Title: LOC683667 protein (Sri), Rattus norvegicus

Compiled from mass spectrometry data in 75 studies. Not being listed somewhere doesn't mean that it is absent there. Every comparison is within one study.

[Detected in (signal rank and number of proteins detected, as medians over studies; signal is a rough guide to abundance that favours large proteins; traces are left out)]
- glomerulus	no. 180 of 6200 (1 study)
- NR8383 cells	no. 260 of 6000 (1 study)
- lung	no. 300 of 7600 (2 studies, 190 to 400)
- spermatids	no. 250 of 4200 (1 study)
- kidney tubules	no. 330 of 5900 (1 study)
- PC12 cells	no. 320 of 3700 (2 studies, 260 to 370)
- testis	no. 350 of 4400 (2 studies, 270 to 440)
- colon	no. 240 of 1800 (1 study)
- spermatocytes	no. 380 of 4300 (1 study)
- cultured neuronal cells	no. 490 of 6300 (1 study)
- cerebellum molecular layer	no. 450 of 5100 (1 study)
- cerebellar white matter	no. 440 of 4900 (1 study)
- kidney	no. 500 of 6200 (4 studies, 380 to 920)
- cerebral cortex	no. 400 of 3900 (1 study)
- prostate	no. 450 of 3900 (1 study)
- submandibular gland	no. 500 of 4700 (1 study)
- skeletal muscle	no. 500 of 3400 (1 study)
- primitive heart tube	no. 750 of 7100 (1 study)
- oligodendrocyte precursor cells	no. 520 of 3400 (1 study)
- cochlea	no. 510 of 2000 (1 study)
- frontal cortex	no. 890 of 5800 (2 studies, 410 to 1400)
- thymus	no. 750 of 3800 (1 study)
- brain	no. 700 of 3300 (5 studies, 600 to 1500)
- left atrium	no. 960 of 5600 (1 study)
- bronchoalveolar lavage fluid	no. 280 of 470 (1 study)
- right atrium	no. 1000 of 5700 (1 study)
- hippocampus	no. 880 of 4200 (10 studies, middle half 750 to 1000)
- medial amygdala	no. 990 of 4500 (1 study)
- nucleus accumbens	no. 1200 of 5900 (2 studies, 1100 to 1300)
- heart	no. 1100 of 4500 (6 studies, 510 to 1700)
- Sertoli cells	no. 1100 of 4400 (1 study)
- neocortex	no. 940 of 3300 (1 study)
- medial prefrontal cortex	no. 1100 of 4500 (1 study)
- blood	no. 630 of 1400 (1 study)
- bone marrow mesenchymal stromal cells	no. 1500 of 7300 (1 study)
- ovary	no. 840 of 2400 (1 study)
- cardiomyocytes	no. 1200 of 4200 (2 studies, 1100 to 1200)
- C6 cells	no. 490 of 770 (1 study)
- astrocytes	no. 1100 of 3700 (1 study)
- heart primordium	no. 1600 of 7200 (1 study)
- right ventricle	no. 1400 of 5300 (1 study)
- cardiac fibroblasts	no. 1000 of 2800 (1 study)
- heart left ventricle	no. 1100 of 3300 (4 studies, 930 to 2300)
- urine	no. 850 of 1900 (1 study)
- INS-1E cells	no. 2000 of 10000 (1 study)
- spinal cord	no. 1600 of 6700 (2 studies, 1200 to 2100)
- left ventricle	no. 1500 of 5400 (1 study)
- trigeminal ganglion	no. 1500 of 4800 (1 study)
- primary hepatocytes	no. 1000 of 2200 (1 study)
- spinal dorsal horn	no. 1000 of 1700 (1 study)
- RCS cells	no. 1500 of 3400 (1 study)
- cortical neurons	no. 1900 of 4700 (1 study)
- liver	no. 1800 of 3900 (6 studies, 1000 to 2200)
- atrial cardiomyocytes	no. 2000 of 4400 (1 study)
- INS-1 cells	no. 2600 of 5000 (1 study)
- neurointermediate lobe of pituitary	no. 3500 of 7400 (2 studies, 2800 to 4300)

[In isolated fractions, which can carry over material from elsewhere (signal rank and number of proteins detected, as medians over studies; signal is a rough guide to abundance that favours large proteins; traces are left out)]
- INS-1E cells, cytoplasm	no. 1000 of 6800 (1 study)
- liver, microsomes	no. 1400 of 5400 (1 study)

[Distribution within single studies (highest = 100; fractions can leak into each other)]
- lung 100, kidney 73, testis 69, skeletal muscle 38
- testis 100, kidney 88, brain 80, liver 35
- fractions of INS-1E cells: cytoplasm 100, whole 33, nucleus 2, membranes 1

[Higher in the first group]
- MCAO with 7 days reperfusion vs sham — right cerebral cortex of adult rats — 1.6× (n=4)
- myocardial infarction vs sham operation, 15 days after operation — heart tissue of rats — 1.9× (n=3)
- 3 days of differentiation vs undifferentiated myoblasts — membrane-enriched fraction of rat L6 myoblast cell line differentiated into myotubes — 1.3× (n=3)

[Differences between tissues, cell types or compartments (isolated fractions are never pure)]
- brain vs liver — Rattus norvegicus — 2.2× higher (n=3)
- defect callus with scaffold vs contralateral bone, diabetic rats, 21 days — femoral bone tissue of rats — 2× lower (n=4)
- cytoplasm vs total lysate — Rattus norvegicus INS-1E cells — 1.9× higher (n=3)
- membrane fraction vs total lysate — Rattus norvegicus INS-1E cells — 24× lower (n=3)
- nucleus vs total lysate — Rattus norvegicus INS-1E cells — 18× lower (n=3)
- kidney vs liver — Rattus norvegicus — 2.2× higher (n=3)
- left atrium vs left ventricle — heart tissue of rats — 1.7× higher (n=3)
- leg muscle vs kidney — Rattus norvegicus — 1.8× lower (n=4)
- testis vs liver — Rattus norvegicus — 2.5× higher (n=3)